DCAF5 (DDB1- and CUL4-associated factor 5) in Homo sapiens [Q96JK2]

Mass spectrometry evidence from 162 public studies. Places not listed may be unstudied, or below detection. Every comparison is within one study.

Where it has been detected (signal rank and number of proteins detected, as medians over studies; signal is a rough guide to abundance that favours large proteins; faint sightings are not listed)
  CD8+ T cells	no. 1100 of 2900 (1 study)
  neuroblastoma cells	no. 1000 of 1600 (1 study)
  fibroblastic foci	no. 1400 of 2700 (1 study)
  hCMEC/D3 cells	no. 1600 of 3200 (1 study)
  choroid plexus organoids	no. 2900 of 6300 (1 study)
  breast tumor	no. 2500 of 4600 (1 study)
  MOLT-4 cells	no. 2700 of 5000 (1 study)
  PC-3 cells	no. 3300 of 7500 (3 studies, 3000 to 3300)
  colon organoids	no. 3200 of 6800 (1 study)
  induced neurons	no. 3500 of 8000 (2 studies, 1500 to 5500)
  iPSC-derived neural cells	no. 3600 of 8300 (1 study)
  medulloblastoma	no. 3700 of 8200 (1 study)
  medulloblastoma tumor	no. 3700 of 8300 (1 study)
  RC-K8 cells	no. 3700 of 7800 (1 study)
  urothelial tumor cells	no. 2500 of 3700 (1 study)
  granulosa cells	no. 3200 of 5700 (1 study)
  hESC-derived organoids	no. 3600 of 7200 (1 study)
  cerebral organoids	no. 3600 of 6800 (3 studies, 2300 to 4500)
  EGI-1 cells	no. 3400 of 5800 (1 study)
  MEG-01 cells	no. 3800 of 7300 (2 studies, 3200 to 4300)
  KBM-7 cells	no. 3800 of 7500 (1 study)
  MDA-MB-231 cells	no. 4400 of 9300 (3 studies, 2900 to 6400)
  LS1034 cells	no. 4100 of 7900 (1 study)
  PANC-1 cells	no. 4200 of 8600 (1 study)
  Jurkat cells	no. 4100 of 8100 (4 studies, 2000 to 6000)
  skin tumor	no. 3700 of 6500 (1 study)
  pancreatic neuroendocrine neoplasm	no. 3900 of 7000 (1 study)
  iPSC-derived retinal pigment epithelium	no. 4100 of 7600 (1 study)
  differentiated neural progenitor cells	no. 3700 of 5900 (1 study)
  OCI-Ly1 cells	no. 4300 of 7900 (1 study)
  LM2 cells	no. 4200 of 7400 (1 study)
  BT-474 cells	no. 4300 of 8000 (2 studies, 3100 to 5600)
  dermal fibroblasts	no. 4100 of 7100 (2 studies, 2900 to 5300)
  hepatocytes	no. 3500 of 5100 (1 study)
  HAP1 cells	no. 4400 of 8100 (2 studies, 4100 to 4800)
  MCF-7 cells	no. 4200 of 7400 (11 studies, middle half 3900 to 4600)
  A431 cells	no. 4400 of 8000 (2 studies, 3700 to 5200)
  endothelial colony forming cells	no. 4500 of 8300 (1 study)
  Merkel cell carcinoma xenograft tumor (Homo sapiens with Mus musculus)	no. 5200 of 11000 (1 study)
  DKFZ-BT66 cells	no. 3800 of 5700 (1 study)
  brain	no. 4000 of 6300 (1 study)
  iPSC-derived microglia	no. 4100 of 6700 (2 studies, 4100 to 4200)
  SW1990 cells	no. 4200 of 7000 (1 study)
  THP-1 macrophages	no. 3900 of 5600 (1 study)
  metastatic pancreatic ductal adenocarcinoma tumor	no. 4300 of 7000 (1 study)
  pancreatic islets	no. 4300 of 6900 (1 study)
  iPSC-derived dopaminergic neurons	no. 4900 of 8800 (1 study)
  articular chondrocytes	no. 4500 of 7200 (1 study)
  N/TERT-1 keratinocytes	no. 4400 of 6900 (1 study)
  neurons	no. 4000 of 5800 (1 study)
  Huh7 cells	no. 4900 of 8700 (4 studies, 4400 to 6600)
  prostate cancer organoids	no. 4500 of 7100 (1 study)
  umbilical vein endothelial cells	no. 4300 of 6500 (1 study)
  lymphoma cell lines	no. 5100 of 9100 (1 study)
  iPSC-derived neuronal cells	no. 4600 of 7600 (1 study)
  RKO cells	no. 4600 of 7300 (2 studies, 4100 to 5000)
  SEM cells	no. 4800 of 8100 (1 study)
  cultured breast cell line	no. 4500 of 6900 (1 study)
  iPSC-derived neurons	no. 4900 of 8200 (2 studies, 4800 to 5000)
  HEK293T cells	no. 4800 of 8000 (8 studies, middle half 4600 to 5300)
  KM12 cells	no. 4500 of 6700 (1 study)
  neural progenitor cells	no. 4800 of 7500 (2 studies, 4300 to 5300)
  T47D cells	no. 4600 of 6900 (1 study)
  Huh7 cells (Homo sapiens with MERS coronavirus)	no. 4600 of 6900 (1 study)
  293T cells (Homo sapiens with Severe acute respiratory syndrome coronavirus 2)	no. 4900 of 7600 (1 study)
  lentoid bodies	no. 5300 of 8700 (1 study)
  PSN1 cells	no. 5400 of 8900 (1 study)
  Flp-In 293 cells	no. 5000 of 7700 (1 study)
  HEK293 cells	no. 5300 of 8700 (9 studies, middle half 4900 to 5400)
  NCI-H929 cells	no. 5300 of 8500 (1 study)
  Huh7 cells (Homo sapiens with Severe acute respiratory syndrome coronavirus 2)	no. 5000 of 7600 (1 study)
  293T cells	no. 5000 of 7600 (1 study)
  QBI-293 cells	no. 4800 of 7000 (1 study)
  SK-N-BE(2) cells	no. 5000 of 7600 (1 study)
  Flp-In T-REx 293 cells	no. 5300 of 8300 (1 study)
  kidney tubular epithelial cells	no. 5600 of 9200 (1 study)
  blood outgrowth endothelial cells	no. 5300 of 8300 (1 study)
  HepG2 cells	no. 5200 of 7800 (5 studies, 3700 to 5800)
  U937 cells	no. 5100 of 7300 (1 study)
  HUVEC	no. 5500 of 8500 (1 study)
  liver endothelial cells	no. 5500 of 8400 (1 study)
  aortic endothelial cells	no. 5500 of 8600 (1 study)
  ARPE-19 cells	no. 5400 of 8300 (1 study)
  H441 cells	no. 5200 of 7600 (1 study)
  lung endothelial cells	no. 5600 of 8500 (1 study)
  cardiac endothelial cells	no. 5600 of 8400 (1 study)
  brain endothelial cells	no. 5800 of 8500 (1 study)
  iPSC-derived cardiomyocytes	no. 6600 of 11000 (1 study)
  iPSC-derived macrophages	no. 6000 of 9100 (1 study)
  MAST109 cells	no. 5900 of 8700 (1 study)
  kidney endothelial cells	no. 5900 of 8500 (1 study)
  T-REx-293 cells	no. 6000 of 8900 (1 study)
  JJN-3 cells	no. 5900 of 8400 (1 study)
  embryoid bodies	no. 6200 of 9000 (1 study)
  foreskin fibroblasts	no. 6200 of 9000 (1 study)
  SH-SY5Y cells	no. 6400 of 9400 (1 study)
  1321N1 cells	no. 7400 of 11000 (1 study)
  LS180 cells	no. 7500 of 11000 (1 study)

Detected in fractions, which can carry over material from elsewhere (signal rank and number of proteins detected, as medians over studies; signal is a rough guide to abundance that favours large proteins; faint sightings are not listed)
  myoblasts, membranes	no. 600 of 3000 (1 study)

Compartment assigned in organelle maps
  nucleus	NCI-H1568 cells, NCI-H1975 cells, NCI-H2009 cells, NCI-H727 cells, SGBS preadipocytes
  nucleosol	HCC827 cells, MCF7 cells, NCI-H322 cells

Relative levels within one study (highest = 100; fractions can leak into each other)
  autonomic ganglia cancer cell lines 100, upper aerodigestive tract cancer cell lines 78, soft tissue cancer cell lines 71, biliary tract cancer cell lines 59, down to thyroid cancer cells 24
  MCF7 cells 100, LCC2 cells 87, HCC1187 cells 75, HCC70 cells 62, down to BT-549 cells 40
  MCF7 cells 100, HCC38 cells 76, HCC1419 cells 73, T47D cells 71, down to BT-20 cells 34

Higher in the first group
  primary B cells isolated from human peripheral blood and cultured; EBV infection (2 days) vs uninfected: 1.5× (n=3)
  embryoid bodies differentiated from human HS980 embryonic stem cells vs human HS980 embryonic stem cells; embryoid body differentiation vs undifferentiated stem cells: 1.5× (n=3)
  human HEK293T cells; MLN4924 (2 µM, 24 h) vs DMSO: 2.1× (n=3)
  human HEK293T cells; chronic heat stress 39 °C for 4 days vs 37 °C, Hsp90β knockout: 1.6× (n=3)
  human HFFF-TERT fibroblasts; MG132 (from 2 h after infection) vs no MG132, in vaccinia virus infection at 12 h: 1.3× (n=3)
  human HT-1080 fibrosarcoma cells; elesclomol with CuCl2 vs vehicle (DMSO): 1.5× (n=3)
  induced hepatocytes differentiated from human iPSCs in culture vs human induced pluripotent stem cells; induced hepatocytes vs iPSCs, both control: quantified only in iHep control (n=5)
  H9 human embryonic stem cells differentiating into induced neurons by NGN2 induction; day 2 vs day 0 of neuronal differentiation: 1.7× (n=2)
  H9 human embryonic stem cells differentiating into induced neurons by NGN2 induction; day 4 vs day 0 of neuronal differentiation: 2.3× (n=2)
  H9 human embryonic stem cells differentiating into induced neurons by NGN2 induction; day 6 vs day 0 of neuronal differentiation: 2.3× (n=2)
  H9 human embryonic stem cells differentiating into induced neurons by NGN2 induction; day 8 vs day 0 of neuronal differentiation: 2.4× (n=2); this study has 2 more such comparisons
  human iPSC-derived cells carrying doxycycline-inducible NGN2, cultured feeder-free; day 7 of neuronal induction vs undifferentiated iPSCs: 1.8× (n=3)
  human iPSC-derived cells carrying doxycycline-inducible NGN2, cultured feeder-free; day 14 of neuronal induction vs undifferentiated iPSCs: 1.7× (n=3)
  human iPSC-derived endothelial cells vs human induced pluripotent stem cells; iPSC-derived endothelial cells (day 21) vs undifferentiated iPSCs: 4.3× (n=3)
  human induced pluripotent stem cells differentiated into keratinocytes in culture; day 17 of differentiation vs day 0: 2× (n=5)
  human KOLF2.1J iPSCs differentiated into neurons in culture; day 3 of neuronal differentiation vs undifferentiated iPSCs: 2.2× (n=5)
  human KOLF2.1J iPSCs differentiated into neurons in culture; day 7 of neuronal differentiation vs undifferentiated iPSCs: 2.9× (n=5)
  human KOLF2.1J iPSCs differentiated into neurons in culture; day 10 of neuronal differentiation vs undifferentiated iPSCs: 2.9× (n=5)
  human KOLF2.1J iPSCs differentiated into neurons in culture; day 14 of neuronal differentiation vs undifferentiated iPSCs: 2.5× (n=5); this study has 2 more such comparisons
  human Ff-I01 iPSCs differentiated into hepatocyte-like cells in 2D culture; day 4 of differentiation vs day 0 iPSCs: 2.3× (n=2)
  human Ff-I01 iPSCs differentiated into hepatocyte-like cells in 2D culture; day 7 of differentiation vs day 0 iPSCs: 2.2× (n=3)
  human Ff-I01 iPSCs differentiated into hepatocyte-like cells in 2D culture; day 9 of differentiation vs day 0 iPSCs: 1.8× (n=3)
  human Ff-I01 iPSCs differentiated into hepatocyte-like cells in 2D culture; day 11 of differentiation vs day 0 iPSCs: 1.6× (n=3); this study has 2 more such comparisons
  human JMSU1 bladder cancer cells; erdafitinib-resistant vs parental: 2× (n=3)
  immortalized human KM155C25 skeletal muscle satellite cells; differentiation day 3 (72 h) vs proliferating myoblasts (day -1): 1.5× (n=3)
  immortalized human KM155C25 skeletal muscle satellite cells; differentiation day 4 (96 h) vs proliferating myoblasts (day -1): 1.6× (n=3)
  human LX2 hepatic stellate cells; 25% cell-free amniotic fluid vs none, both with TGFb: 1.6× (n=3)
  human MCF7 breast cancer cells; long-term estrogen-deprived (LTED) cells in their own estrogen-free medium vs parental cells in normal medium: 1.9× (n=3)
  human MCF7 breast cancer cells; long-term estrogen deprivation vs parental regular medium: 1.8× (n=3)
  human PaTu-8902 pancreatic cancer cells; 5 uM brequinar (7 days) vs DMSO: 1.3× (n=3)
  human PC3 prostate cancer cells vs human RWPE-1 benign prostate epithelial cells; PC3 prostate cancer cells vs benign RWPE-1 cells, both in MEM: 3.2× (n=3)
  human ReNcell neural stem cells differentiated into neurons; day 8 vs day 0 of neuronal induction, 2D culture: 1.5× (n=2)
  PMA-differentiated human THP-1 macrophages vs human THP-1 cells; PMA-differentiated M0 macrophages vs undifferentiated THP-1 monocytes: 1.7× (n=3)
  human naive pluripotent stem cells differentiated in 2D culture toward trophectoderm; 2% DMSO vs N2B27 medium without DMSO: 2×
  human U251 glioblastoma cells under continuous temozolomide treatment; temozolomide for 6 days vs untreated: 2.1× (n=5)
  human U251 glioblastoma cells under continuous temozolomide treatment; temozolomide for 10 days vs untreated: 1.8× (n=5)
  human VCaP prostate cancer cells after 2 days in hormone-deprived medium; 1 nM R1881 for 28 h vs DMSO: 1.6× (n=3)
  human WaGa Merkel cell carcinoma cells; TA shRNA knockdown vs wild type (10 days): 2.3× (n=3)

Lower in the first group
  human 22Rv1 prostate cancer cells vs human RWPE-1 benign prostate epithelial cells; 22Rv1 prostate cancer cells vs benign RWPE-1 cells, both in MEM: 1.8× (n=3)
  human HEK293T cells; MG132 vs DMSO in cysteine-free medium: 1.8× (n=4)
  human induced pluripotent stem cells 201B7 vs human dermal fibroblasts HDF1388 in culture; iPSC 201B7 vs parental dermal fibroblasts: 2.2× (n=3)
  human LNCaP prostate cancer cells vs human RWPE-1 benign prostate epithelial cells; LNCaP prostate cancer cells vs benign RWPE-1 cells, both in MEM: 2.3× (n=3)
  pancreatic cells differentiated in vitro from human embryonic stem cell line HUES8; day 59 duct-like organoids vs day 13 pancreatic progenitors: 1.4× (n=3)
  human SK-N-BE2 neuroblastoma cells expressing Cas9; MPP8 knockout vs non-targeting control: quantified only in NTC control (n=3)
  human WI-38 fibroblast cells; aging vs control: 1.4×

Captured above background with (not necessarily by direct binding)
  streptavidin pull-downs of biotinylated proteins from human A549 cells expressing BRD9-TurboID vs streptavidin pull-downs of biotinylated proteins from human A549 cells expressing mCherry-TurboID; BRD9-TurboID vs mCherry-TurboID control: quantified only in BRD9 untreated (n=3)
  GlcNAz click-chemistry pull-downs from human HEK293T cells; GlcNAz labeling vs no GlcNAz: 5.9× (n=3)
  Strep affinity pull-downs from human HEK293T cells; TwinStrep-AMPK alpha1 pull-down vs vector control pull-down: 12× (n=3)
  streptavidin pull-downs from human HEK293T cells transiently expressing BirA* fusion proteins; BirA*-PHF21A pull-down vs BirA*-NLS: quantified only in PHF21A bait (n=3)
  anti-FLAG pull-downs from human HEK293T cells; FLAG-USP19 pull-down vs FLAG-MXRA8 pull-down: 3.5× (n=4)
  RIME pull-downs from human MCF-7 cells; TRIM24 pull-down vs IgG: quantified only in MCF-7 TRIM24 (n=4)
  anti-V5 pull-downs from human OVCAR5 ovarian cancer cells; V5-CT45 pull-down vs V5 alone: quantified only in OVCAR5 V5-CT45 (n=3)
  streptavidin pull-downs of biotinylated proteins from human RKO cells expressing TurboID-TRIM52 vs streptavidin pull-downs of biotinylated proteins from human RKO cells expressing TurboID-EGFP; TurboID-TRIM52 pull-down vs TurboID-EGFP pull-down, both with epoxomicin: 2.9× (n=3)
  streptavidin pull-downs of biotinylated proteins from human RPE1 cells stably expressing mCherry-p62; miniTurbo-mCherry-p62 proximity labelling vs mCherry-p62 without miniTurbo: 2.4× (n=4)
  BioID proximity-labelled proteins from human T-REx HEK293 cells; NS5 BioID vs negative control: quantified only in NS5 (n=4)

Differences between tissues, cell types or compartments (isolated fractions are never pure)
  Homo sapiens HEK293F cells; nuclear fraction vs cytoplasmic fraction: 3.6× higher (n=4)
  Homo sapiens; liver sinusoidal endothelial cells vs hepatocytes: 4.1× lower (n=3)

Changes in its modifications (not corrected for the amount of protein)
  K920 acetylation (Q96JK2): human HAP1 cells; HDAC3 knockout with catalytically inactive HDAC3 vs wild type: 1.5× higher (n=3)
  K938 acetylation (Q96JK2): human HAP1 cells; MS-275 (3 µM, 24 h) vs untreated: 1.3× lower (n=3)
  K938 acetylation (Q96JK2): human JJN3 multiple myeloma cells; KANSL2 knockout vs wild type: 1.5× lower (n=4)
  S628 phosphorylation (Q96JK2): human OVCAR5 ovarian cancer cells; cisplatin for 24 h vs untreated, V5-CT45 cells: 2.3× higher (n=4)
  S632 phosphorylation (Q96JK2): human OVCAR5 ovarian cancer cells; cisplatin for 24 h vs untreated, V5-CT45 cells: 1.9× higher (n=4)
  S648 phosphorylation (Q96JK2): human skin-derived mast cells cultured from skin; SCF (30 min) vs untreated: 1.8× higher (n=3)
  S648 phosphorylation (Q96JK2): human skin-derived mast cells cultured from foreskin tissue; SCF (30 min) vs untreated: 1.8× higher (n=3)
  S651 phosphorylation (Q96JK2): human OVCAR5 ovarian cancer cells; cisplatin for 24 h vs untreated, V5 control cells: 3.6× higher (n=4)
  S794 phosphorylation (Q96JK2): primary human monocyte-derived macrophages differentiated in vitro from blood CD14+ monocytes; M2a (M-CSF, then IL-4 and IL-13) vs M1 (GM-CSF, then LPS and IFN-γ): 4.7× lower (n=4)
  S794 phosphorylation (Q96JK2): human pluripotent stem cells differentiating into cerebral organoids; 4 days vs 0 min of differentiation: 1.5× higher (n=4)
  S794 phosphorylation (Q96JK2): human pluripotent stem cells differentiating into cerebral organoids; 8 days vs 0 min of differentiation: 2.2× higher (n=4)
  S917 phosphorylation (Q96JK2): human OVCAR5 ovarian cancer cells; cisplatin for 24 h vs untreated, V5 control cells: quantified only in V5 untreated (n=4)
  T500 phosphorylation (Q96JK2): human cardiac myocytes (HCM) in culture; 10% serum (10 min) vs untreated: 3.2× higher (n=4)
  T500 phosphorylation (Q96JK2): human DLD-1 cells; 10% serum (10 min) vs untreated: 3.6× higher (n=4)
  T500 phosphorylation (Q96JK2): human ML-1 cells; 10% serum (10 min) vs untreated: 3.6× higher (n=4)
  T500 phosphorylation (Q96JK2): human OVCAR5 ovarian cancer cells; cisplatin for 24 h vs untreated, V5 control cells: quantified only in V5 cisplatin 24h (n=4)